## Saccharomyces cerevisiae Cytokinesis protein 3 (CYK3) [Q07533]

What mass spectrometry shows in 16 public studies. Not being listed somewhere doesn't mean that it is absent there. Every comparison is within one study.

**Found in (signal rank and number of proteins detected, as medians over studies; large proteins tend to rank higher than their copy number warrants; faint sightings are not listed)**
cultured cells | no. 2400 of 3800 (8 studies, middle half 2300 to 2500)

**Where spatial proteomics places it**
cytosol | yeast cells

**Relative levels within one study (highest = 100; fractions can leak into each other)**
fractions of cultured cells: ER membranes, Rtn1 immunoisolation 100, crude membranes 87, carbonate-washed membranes 49, whole 49

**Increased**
42 °C for 30 min vs 25 °C, Hsf1-depleted Msn2/4-deleted cells — Saccharomyces cerevisiae anchor-away strain cells — 2.6x (n=3)

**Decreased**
tunicamycin (4 h) vs untreated — wild-type Saccharomyces cerevisiae cells grown in SCD medium — 2.6x (n=4)
tunicamycin (2 h) vs untreated — wild-type Saccharomyces cerevisiae cells grown in SCD medium — 1.6x (n=4)
tunicamycin (4 h) vs untreated, in rpn4 deletion cells — wild-type Saccharomyces cerevisiae cells grown in SCD medium — 1.6x (n=4)
ethanol vs glucose as carbon source, wild type — Saccharomyces cerevisiae cells — quantified only in WT glucose (n=4)

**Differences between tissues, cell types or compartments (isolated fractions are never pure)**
Rtn1-isolated ER membranes vs whole cell lysate — Saccharomyces cerevisiae cells expressing Rtn1 bait grown in SCD complete medium — 1.3x higher (n=3)

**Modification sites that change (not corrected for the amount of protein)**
S118 phosphorylation (Q07533): 8 days of starvation vs exponential growth, both untreated — Saccharomyces cerevisiae cells grown in SD medium — 8.4x lower (n=3)
S118 phosphorylation (Q07533): starvation vs exponential growth — Saccharomyces cerevisiae BY4741 cells — quantified only in Exponential (n=2)
S122 phosphorylation (Q07533): 8 days of starvation vs exponential growth, both untreated — Saccharomyces cerevisiae cells grown in SD medium — 9.1x lower (n=3)
S122 phosphorylation (Q07533): nitrogen starvation vs exponential growth, wild type — Saccharomyces cerevisiae wild-type cells grown in synthetic dextrose complete medium — 1.6x lower (n=6)
S122 phosphorylation (Q07533): starvation vs exponential growth — Saccharomyces cerevisiae BY4741 cells — quantified only in Exponential (n=2)
S129 phosphorylation (Q07533): nitrogen starvation vs exponential growth, wild type — Saccharomyces cerevisiae wild-type cells grown in synthetic dextrose complete medium — 2.2x lower (n=6)
S152 phosphorylation (Q07533): nitrogen starvation vs exponential growth, wild type — Saccharomyces cerevisiae wild-type cells grown in synthetic dextrose complete medium — 1.9x lower (n=6)
S207 phosphorylation (Q07533): nitrogen starvation vs exponential growth, wild type — Saccharomyces cerevisiae wild-type cells grown in synthetic dextrose complete medium — 1.7x lower (n=6)
S209 phosphorylation (Q07533): starvation vs exponential growth — Saccharomyces cerevisiae BY4741 cells — 1.6x lower (n=2)
S292 phosphorylation (Q07533): nitrogen starvation vs exponential growth, wild type — Saccharomyces cerevisiae wild-type cells grown in synthetic dextrose complete medium — 2.9x lower (n=6)
S296 phosphorylation (Q07533): nitrogen starvation vs exponential growth, wild type — Saccharomyces cerevisiae wild-type cells grown in synthetic dextrose complete medium — 6.7x higher (n=6)
S313 phosphorylation (Q07533): rapamycin for 1 h vs untreated, in npr1 deletion cells — Saccharomyces cerevisiae cells grown in synthetic dextrose complete medium — 1.8x higher (n=3)
S313 phosphorylation (Q07533): 8 days of starvation vs exponential growth, both untreated — Saccharomyces cerevisiae cells grown in SD medium — quantified only in day 8 untreated (n=3)
S313 phosphorylation (Q07533): heat shock vs exponential growth, both untreated — Saccharomyces cerevisiae cells grown in SD medium — quantified only in heat shock untreated (n=3)
S351 phosphorylation (Q07533): heat shock vs exponential growth, both untreated — Saccharomyces cerevisiae cells grown in SD medium — 4.1x higher (n=3)
S351 phosphorylation (Q07533): nitrogen starvation vs exponential growth, wild type — Saccharomyces cerevisiae wild-type cells grown in synthetic dextrose complete medium — 1.8x lower (n=6)
S351 phosphorylation (Q07533): starvation vs exponential growth — Saccharomyces cerevisiae BY4741 cells — quantified only in Exponential (n=2)
S354 phosphorylation (Q07533): heat shock vs exponential growth, both untreated — Saccharomyces cerevisiae cells grown in SD medium — 5x higher (n=3)
S83 phosphorylation (Q07533): rapamycin for 1 h vs untreated, in npr1 deletion cells — Saccharomyces cerevisiae cells grown in synthetic dextrose complete medium — 1.8x higher (n=3)
T372 phosphorylation (Q07533): rapamycin for 1 h vs untreated, in npr1 deletion cells — Saccharomyces cerevisiae cells grown in synthetic dextrose complete medium — 13x lower (n=3)
T372 phosphorylation (Q07533): nitrogen starvation vs exponential growth, wild type — Saccharomyces cerevisiae wild-type cells grown in synthetic dextrose complete medium — 5.1x lower (n=6)